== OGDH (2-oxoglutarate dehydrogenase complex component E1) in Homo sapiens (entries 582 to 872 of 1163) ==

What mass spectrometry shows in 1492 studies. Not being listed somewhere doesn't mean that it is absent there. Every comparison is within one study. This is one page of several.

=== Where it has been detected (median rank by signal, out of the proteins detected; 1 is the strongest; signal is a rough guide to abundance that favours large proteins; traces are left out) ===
• motor cortex; no. 790 of 3000 (1 study)
• LP-1 cells; no. 1300 of 8100 (1 study)
• A375R cells; no. 1100 of 5600 (1 study)
• THP-1 cells; no. 980 of 4600 (18 studies, middle half 740 to 1300)
• intervertebral disc (Homo sapiens with Mycobacterium tuberculosis); no. 530 of 1400 (1 study)
• pluripotent stem cell-derived neurons; no. 910 of 4100 (1 study)
• LPS141 cells; no. 1200 of 6600 (1 study)
• HT-29 cells; no. 1200 of 7100 (6 studies, 580 to 1900)
• Huh7 cells (Homo sapiens with Severe acute respiratory syndrome coronavirus 2); no. 1100 of 5900 (2 studies, 820 to 1400)
• LUHMES cells; no. 990 of 4700 (2 studies, 900 to 1100)
• umbilical artery; no. 320 of 500 (1 study)
• OVCAR-3 cells; no. 1200 of 7300 (3 studies, 460 to 1600)
• HEL92.1.7 cells; no. 1100 of 5800 (1 study)
• RPMI-8226 cells; no. 1000 of 4900 (3 studies, 490 to 1600)
• ARPE-19 cells; no. 1200 of 6600 (2 studies, 660 to 1700)
• WI-38 cells; no. 740 of 2500 (1 study)
• 143B cells; no. 1000 of 4500 (1 study)
• medulla oblongata; no. 800 of 2900 (1 study)
• WM-266-4 cells; no. 740 of 2500 (1 study)
• HSC-6 cells; no. 840 of 3200 (1 study)
• gastric tumor stroma; no. 580 of 1500 (1 study)
• infrarenal aorta; no. 720 of 2300 (1 study)
• fibroblastic foci; no. 660 of 2000 (2 studies, 580 to 750)
• MEG-01 cells; no. 1300 of 7300 (2 studies, 1000 to 1500)
• OKF6/TERT1 cells; no. 960 of 4100 (1 study)
• HCT116 cells; no. 1100 of 5600 (30 studies, middle half 840 to 1300)
• MNT-1 cells; no. 1100 of 5800 (2 studies, 960 to 1300)
• RD cells; no. 1300 of 7700 (2 studies, 680 to 2000)
• SW48 cells; no. 870 of 3400 (1 study)
• H9 embryonic stem cells; no. 1000 of 4600 (1 study)
• SKM-1 cells; no. 1200 of 6000 (1 study)
• carotid atherosclerotic plaque; no. 830 of 3000 (2 studies, 390 to 1300)
• distal colon; no. 600 of 1600 (1 study)
• Kasumi-1 cells; no. 1000 of 4500 (3 studies, 790 to 1800)
• Flp-In T-REx 293 cells; no. 1400 of 8300 (1 study)
• peripheral blood leukocytes; no. 970 of 4100 (1 study)
• umbilical vein endothelial cells; no. 980 of 4100 (6 studies, 360 to 1400)
• A375 cells; no. 1200 of 5800 (15 studies, middle half 820 to 1500)
• proximal colon; no. 600 of 1600 (1 study)
• aortic endothelial cells; no. 1200 of 6100 (2 studies, 420 to 2000)
• OE19 cells; no. 880 of 3200 (1 study)
• PLB-985 cells; no. 1200 of 5900 (1 study)
• prostate; no. 780 of 2500 (3 studies, 490 to 830)
• NCI-H1975 cells; no. 1100 of 5500 (2 studies, 520 to 1800)
• duodenum; no. 570 of 1300 (2 studies, 560 to 570)
• HPDE cells; no. 780 of 2500 (1 study)
• VL-17A cells; no. 1200 of 6100 (1 study)
• pancreatic ductal adenocarcinoma cells; no. 600 of 1400 (1 study)
• RPE1 cells; no. 870 of 3000 (5 studies, 570 to 960)
• KARPAS-45 cells; no. 910 of 3400 (1 study)
• A431 cells; no. 1200 of 6200 (4 studies, 780 to 2000)
• MOLT-4 cells; no. 1200 of 5600 (2 studies, 1100 to 1300)
• uterosacral ligament; no. 470 of 870 (1 study)
• olfactory mucosa; no. 920 of 3300 (1 study)
• U1 cells (Homo sapiens with Human immunodeficiency virus 1); no. 1300 of 6400 (1 study)
• articular cartilage; no. 990 of 3800 (2 studies, 430 to 1600)
• HepAD38 cells; no. 1100 of 4400 (1 study)
• SK-N-SH cells (Homo sapiens with Severe acute respiratory syndrome coronavirus 2); no. 1100 of 4600 (1 study)
• OPM-2 cells; no. 1400 of 8100 (1 study)
• hTERT-BJ-5ta fibroblasts; no. 770 of 2300 (1 study)
• MAST109 cells; no. 1500 of 8700 (1 study)
• THP-1 cells (Homo sapiens with Mycobacterium marinum); no. 890 of 3100 (1 study)
• HD-MB03 cells; no. 1100 of 4300 (2 studies, 330 to 1800)
• SNU-423 cells; no. 1300 of 6600 (1 study)
• HPNE cells; no. 1100 of 4900 (1 study)
• NCI-H1650 cells; no. 940 of 3300 (1 study)
• MV4-11 cells; no. 1300 of 6300 (6 studies, 720 to 1700)
• breast cell lines; no. 790 of 2300 (1 study)
• thrombus; no. 690 of 1800 (2 studies, 560 to 810)
• CHME3 cells; no. 1000 of 3800 (1 study)
• appendix; no. 740 of 2000 (1 study)
• air-liquid interface bronchial epithelial cultures (Homo sapiens with Rhinovirus C); no. 720 of 1900 (1 study)
• trophectoderm-like cells; no. 1500 of 8600 (1 study)
• BE(2)-C cells; no. 1200 of 5400 (2 studies, 590 to 1800)
• BJ fibroblasts; no. 820 of 2500 (1 study)
• SH-SY5Y cells; no. 1400 of 7100 (15 studies, middle half 1200 to 1700)
• brain organoids (Homo sapiens with Oropouche virus); no. 1200 of 5200 (1 study)
• HMC3 cells; no. 1500 of 8100 (2 studies, 950 to 2000)
• A1847 cells; no. 1100 of 4400 (1 study)
• olfactory neuroepithelial cells; no. 900 of 2900 (1 study)
• OV81.2 cells; no. 1400 of 7200 (1 study)
• aortic valve; no. 1000 of 3800 (1 study)
• SKOV3-IP1 cells; no. 1300 of 6300 (1 study)
• RKO cells; no. 1300 of 5900 (7 studies, 360 to 1400)
• IMR-32 cells; no. 950 of 3200 (1 study)
• ReN-derived astrocytes; no. 810 of 2300 (1 study)
• ERα-CALUX cells; no. 1200 of 4700 (1 study)
• BJ-5ta cells; no. 1400 of 6400 (1 study)
• mural thrombus; no. 710 of 1700 (1 study)
• CFPAC-1 cells; no. 820 of 2300 (1 study)
• imBMEP-A cells; no. 1000 of 3500 (1 study)
• HL-60 cells; no. 1300 of 5500 (4 studies, 800 to 1500)
• HFF-1 cells (Homo sapiens with Monkeypox virus); no. 950 of 3000 (1 study)
• DLD-1 cells; no. 1100 of 4200 (8 studies, middle half 960 to 1300)
• trophectoderm stem cells; no. 940 of 3000 (1 study)
• SeAx cells; no. 1000 of 3500 (1 study)
• EBC-1 cells; no. 1200 of 5000 (2 studies, 1100 to 1400)
• HEK293 Flp-In cells; no. 1600 of 8400 (1 study)
• osteosarcoma cells; no. 1500 of 7100 (1 study)
• OMM2.5 cells; no. 1000 of 3400 (1 study)
• femoral artery; no. 1100 of 3600 (1 study)
• amygdala; no. 720 of 1700 (1 study)
• bone marrow mesenchymal progenitor cells; no. 1000 of 3500 (1 study)
• trigeminal ganglion; no. 840 of 2300 (1 study)
• cortical plate; no. 890 of 2600 (1 study)
• epidermis of skin equivalent; no. 1100 of 3700 (1 study)
• liver microtissues; no. 640 of 1300 (1 study)
• mature scar; no. 660 of 1400 (1 study)
• JSQ-3 cells; no. 1000 of 3300 (1 study)
• UT-7 cells; no. 1400 of 5900 (1 study)
• DU145 cells; no. 1400 of 6200 (2 studies, 1300 to 1500)
• BPH1 cells; no. 710 of 1600 (1 study)
• RCC4 cells; no. 1400 of 6300 (1 study)
• colon cancer cells; no. 1400 of 6100 (1 study)
• 293T cells; no. 1300 of 5400 (2 studies, 1000 to 1600)
• nasal epithelium ALI culture (Homo sapiens with Severe acute respiratory syndrome coronavirus 2); no. 1200 of 4300 (1 study)
• AC16 cells (Homo sapiens with Severe acute respiratory syndrome coronavirus 2); no. 1200 of 4400 (1 study)
• oral squamous cell carcinoma tissue; no. 740 of 1700 (1 study)
• SUIT-2 cells; no. 900 of 2500 (1 study)
• anterior lens capsule; no. 1300 of 5500 (1 study)
• mesangial cells; no. 1500 of 6800 (1 study)
• HCC1937 cells; no. 1200 of 4100 (1 study)
• LN-229 cells; no. 810 of 2000 (2 studies, 720 to 890)
• RS4;11 cells; no. 1400 of 5800 (1 study)
• HMEC-1 cells; no. 1100 of 3300 (1 study)
• HK-2 cells (Homo sapiens with Severe acute respiratory syndrome coronavirus 2); no. 1200 of 4300 (1 study)
• nasal epithelium ALI culture; no. 1200 of 4300 (1 study)
• MO3.13 cells; no. 900 of 2400 (2 studies, 840 to 960)
• bone marrow leukemic blasts; no. 850 of 2200 (1 study)
• MOLM-13 cells; no. 1300 of 4800 (4 studies, 800 to 1700)
• bone marrow; no. 1200 of 3800 (2 studies, 1100 to 1200)
• myoblasts (Homo sapiens with Zika virus); no. 1100 of 3300 (1 study)
• SCC61 cells; no. 1100 of 3300 (1 study)
• HSB-2 cells; no. 1100 of 3300 (1 study)
• CHP-212 cells; no. 820 of 1900 (1 study)
• iPSC-derived midbrain dopaminergic neurons; no. 1600 of 6800 (2 studies, 920 to 2200)
• T-REx-293 cells; no. 1600 of 7100 (2 studies, 1400 to 1700)
• ACH-3P cells; no. 970 of 2600 (1 study)
• liver endothelial cells; no. 1800 of 8400 (1 study)
• OCI-AML3 cells; no. 1300 of 4300 (3 studies, 990 to 1500)
• SK-MEL-2 cells; no. 1600 of 6600 (1 study)
• H1792 cells; no. 1000 of 2900 (1 study)
• CHLA-266 cells; no. 1000 of 2700 (1 study)
• intracellular in epithelial cells (Pseudomonas aeruginosa with Homo sapiens); no. 1300 of 4200 (1 study)
• RD cells (Homo sapiens with Enterovirus A71); no. 1000 of 2600 (1 study)
• PL45 cells; no. 980 of 2500 (1 study)
• cardiac endothelial cells; no. 1800 of 8400 (1 study)
• A549-ACE2 cells; no. 1500 of 5700 (3 studies, 770 to 1900)
• esophageal epithelium; no. 980 of 2500 (1 study)
• HUVEC-CS cells; no. 1500 of 5900 (1 study)
• ChiPS4 cells; no. 1200 of 3900 (1 study)
• coronary artery endothelial cells; no. 1200 of 3900 (4 studies, 640 to 1900)
• SK-N-BE(2)-C cells; no. 1400 of 4700 (1 study)
• Jurkat cells; no. 1600 of 6400 (14 studies, middle half 1400 to 1900)
• A549-ACE2 cells (Homo sapiens with Severe acute respiratory syndrome-related coronavirus); no. 1500 of 5700 (1 study)
• NIH:OVCAR-3 cells; no. 1400 of 4900 (1 study)
• HMy2.C1R cells; no. 1800 of 7700 (1 study)
• K562 cells; no. 1600 of 6000 (22 studies, middle half 1200 to 1800)
• OVCAR-8 cells; no. 1600 of 6000 (3 studies, 660 to 1600)
• circulating osteoprogenitor cells; no. 1100 of 2900 (1 study)
• SQ20B cells; no. 1100 of 3200 (1 study)
• myotubes; no. 1000 of 2500 (3 studies, 500 to 1700)
• 786-O cells; no. 820 of 1600 (1 study)
• kidney endothelial cells; no. 1900 of 8500 (1 study)
• P12-ICHIKAWA cells; no. 1200 of 3300 (1 study)
• cerebellar cortex; no. 790 of 1500 (1 study)
• giant cell tumor of bone cells; no. 1700 of 7000 (1 study)
• neurons; no. 1600 of 5800 (1 study)
• Huh7 xenograft tumor (Homo sapiens with Mus musculus); no. 1400 of 4400 (1 study)
• Expi293F cells; no. 1200 of 3400 (1 study)
• blood outgrowth endothelial cells; no. 1900 of 8300 (1 study)
• HEK293T cells; no. 1500 of 5300 (41 studies, middle half 1100 to 2000)
• lung endothelial cells; no. 1900 of 8500 (1 study)
• SNU-387 cells; no. 1700 of 6300 (2 studies, 1200 to 2100)
• inner annulus fibrosus; no. 650 of 970 (1 study)
• A549-ACE2 cells (Homo sapiens with Severe acute respiratory syndrome coronavirus 2); no. 1600 of 5700 (3 studies, 820 to 1800)
• MOLT-16 cells; no. 1200 of 3400 (1 study)
• blood neutrophils; no. 1300 of 3900 (8 studies, middle half 1200 to 1500)
• H1975 cells; no. 1200 of 3000 (1 study)
• myoblasts; no. 1100 of 2700 (2 studies)
• cardiac fibroblasts; no. 1200 of 3200 (2 studies, 730 to 1700)
• brain endothelial cells; no. 2000 of 8500 (1 study)
• Caki-1 cells; no. 1000 of 2200 (1 study)
• HCC827 cells; no. 1400 of 4500 (2 studies, 520 to 2400)
• HEK293 cells; no. 1700 of 6000 (44 studies, middle half 1300 to 2100)
• LNCaP-abl cells; no. 930 of 1900 (1 study)
• melanoma tumor; no. 1100 of 2700 (1 study)
• CCRF-CEM cells; no. 1300 of 3600 (1 study)
• LOUCY cells; no. 1300 of 3600 (1 study)
• iPSC-derived skeletal muscle cells; no. 740 of 1200 (1 study)
• iPSC-derived dopaminergic neurons; no. 2000 of 8800 (1 study)
• WPMY-1 cells; no. 1200 of 3100 (1 study)
• HPB-ALL cells; no. 1300 of 3200 (1 study)
• SK-HEP-1 cells; no. 1300 of 3600 (1 study)
• ALL-SIL cells; no. 1300 of 3300 (1 study)
• A2780 cells; no. 1900 of 7300 (3 studies, 1700 to 2200)
• ascending colon; no. 1100 of 2300 (1 study)
• iPSC-derived cardiomyocyte differentiation culture; no. 1500 of 4400 (1 study)
• rectal cancer; no. 1400 of 4000 (1 study)
• double-positive cells; no. 1700 of 5800 (1 study)
• lymph node; no. 1000 of 2000 (1 study)
• PEER cells; no. 1300 of 3400 (1 study)
• neural progenitor cells; no. 1500 of 4000 (6 studies, 260 to 2100)
• BT40 cells; no. 1600 of 4600 (1 study)
• HT-1080 cells; no. 1700 of 5000 (5 studies, 1100 to 2200)
• BLM cells; no. 2100 of 7700 (1 study)
• OVSAHO cells; no. 1700 of 5000 (1 study)
• SiHa cells; no. 910 of 1400 (1 study)
• neutrophils; no. 1300 of 3100 (4 studies, 290 to 1700)
• KURAMOCHI cells; no. 1700 of 5100 (1 study)
• seminal vesicle; no. 1000 of 1800 (1 study)
• SUP-T1 cells; no. 1300 of 2700 (2 studies)
• intrahepatic cholangiocarcinoma cell lines; no. 1300 of 2700 (1 study)
• IGROV1 cells; no. 1800 of 5200 (1 study)
• anus; no. 1300 of 2600 (1 study)
• epithelial cells; no. 1300 of 2900 (1 study)
• differentiated SH-SY5Y cells; no. 920 of 1300 (1 study)
• neural stem cell spheroids; no. 1300 of 2600 (1 study)
• IMR-90 cells; no. 2200 of 7500 (1 study)
• HFE145 cells; no. 1300 of 2400 (1 study)
• EA.hy926 cells; no. 2300 of 7900 (2 studies, 1900 to 2700)
• SK-OV-3 cells; no. 1700 of 4400 (4 studies, 760 to 2000)
• H1944 cells; no. 1400 of 2700 (1 study)
• ventricular zone; no. 1400 of 2600 (1 study)
• ES-2 cells; no. 1900 of 4800 (1 study)
• BEAS-2B cells; no. 1300 of 2500 (3 studies, 610 to 1600)
• gingival crevicular fluid (Homo sapiens with microbial community); no. 1300 of 2500 (1 study)
• HEK293A cells; no. 1800 of 4400 (1 study)
• ocular surface; no. 1100 of 1600 (1 study)
• cortical neurons; no. 1300 of 2200 (1 study)
• MUTZ-3 cells; no. 1800 of 4200 (1 study)
• LN-18 cells; no. 1300 of 2300 (1 study)
• kidney organoids; no. 1700 of 3800 (2 studies, 1100 to 2400)
• iPSC-derived midbrain progenitor cells; no. 2300 of 6700 (1 study)
• teratoma; no. 1700 of 3400 (1 study)
• QBI-293 cells; no. 2400 of 7000 (1 study)
• SU-DIPGXIII cells; no. 1500 of 2600 (1 study)
• PANC-1 and stellate cell co-culture; no. 1400 of 2200 (1 study)
• HCT-15 cells; no. 2200 of 5900 (2 studies, 1200 to 3300)
• neuroblastoma cells; no. 1500 of 2700 (2 studies, 840 to 2200)
• HEL cells; no. 2200 of 5500 (1 study)
• C1R cells; no. 1400 of 2200 (1 study)
• Huh-7 Lunet cells; no. 1600 of 2700 (1 study)
• Flp-In 293 cells; no. 2700 of 7700 (1 study)
• SEM cells; no. 2800 of 8100 (1 study)
• telencephalic organoids; no. 2400 of 5900 (1 study)
• cytotrophoblast progenitor cells; no. 1800 of 2900 (1 study)
• TIG-3 cells; no. 2700 of 6700 (1 study)
• hESC-derived organoids; no. 2900 of 7200 (1 study)
• SK-MEL-147 cells; no. 3100 of 8000 (1 study)
• BeWo b30 cells; no. 2200 of 4000 (1 study)
• diffuse intrinsic pontine glioma cells; no. 1800 of 2600 (1 study)
• stratum corneum; no. 2100 of 3500 (1 study)
• frontal lobe; no. 1900 of 3000 (1 study)
• blood; no. 2100 of 3400 (1 study)
• NBL-S cells; no. 2400 of 3900 (1 study)
• NLF cells; no. 2400 of 3600 (1 study)

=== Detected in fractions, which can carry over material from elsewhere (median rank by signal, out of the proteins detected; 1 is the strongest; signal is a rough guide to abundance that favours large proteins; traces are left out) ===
• HEK293T cells, mitoribosomes; no. 11 of 580 (1 study)
• retinal pigment epithelium, mitochondria-enriched fraction; no. 31 of 4100 (1 study)
• SH-SY5Y cells, mitochondria; no. 32 of 3000 (1 study)
• PC-3 cells, membranes; no. 62 of 4600 (1 study)
• angular gyrus, sarkosyl-insoluble fraction; no. 88 of 7500 (1 study)
• fibroblasts, mitochondria; no. 59 of 2300 (1 study)
• U2OS cells, mitochondria; no. 58 of 2100 (1 study)
• cerebral cortex, synaptoneurosomes; no. 100 of 5400 (1 study)
• skeletal muscle, mitochondria-enriched fraction; no. 47 of 1100 (1 study)
• cerebral cortex, sarkosyl-insoluble fraction; no. 66 of 1800 (1 study)
• HepG2 cells, mitochondria; no. 71 of 1700 (1 study)
• brain, sarkosyl-insoluble fraction; no. 100 of 2500 (1 study)
• iPSC-derived cortical neurons, insoluble fraction; no. 120 of 3200 (1 study)
• MCF7 cells, membrane and organelle fraction; no. 110 of 1800 (1 study)
• glomerulus, cellular fraction; no. 120 of 2300 (1 study)
• spinal cord, synaptoneurosomes; no. 200 of 5500 (1 study)
• K562 cells, mitochondria; no. 150 of 3100 (1 study)
• kidney tubulointerstitium, cellular fraction; no. 130 of 2000 (1 study)
• cerebral cortex, insoluble fraction; no. 110 of 1200 (1 study)
• fibroblasts, organelles; no. 260 of 6700 (1 study)
• adipocytes, mitochondria; no. 150 of 2000 (1 study)
• frontal cortex, extracellular matrix; no. 100 of 900 (1 study)
• fibroblasts, organelles (Homo sapiens with Murine respirovirus); no. 310 of 6700 (1 study)
• HCT116 cells, cytoplasm; no. 200 of 2700 (1 study)
• angular gyrus, Sarkosyl-soluble fraction; no. 260 of 4000 (1 study)
• glioblastoma cells, mitochondria-associated membranes; no. 360 of 7500 (1 study)
• HEK293 cells, mitochondria; no. 240 of 2900 (7 studies, 180 to 1200)
• liver, mitochondria; no. 100 of 480 (1 study)
• skin, amyloid fibril extract; no. 210 of 1900 (1 study)
• fibroblasts, nucleus; no. 400 of 6600 (1 study)
• substantia nigra pars compacta, neuromelanin granules; no. 170 of 1200 (1 study)
• U2OS cells, mitochondria-enriched membranes; no. 310 of 3900 (1 study)
• kidney tubulointerstitium, extracellular matrix-enriched fraction; no. 200 of 1500 (1 study)
• fibroblasts, nucleus (Homo sapiens with Murine respirovirus); no. 440 of 6600 (1 study)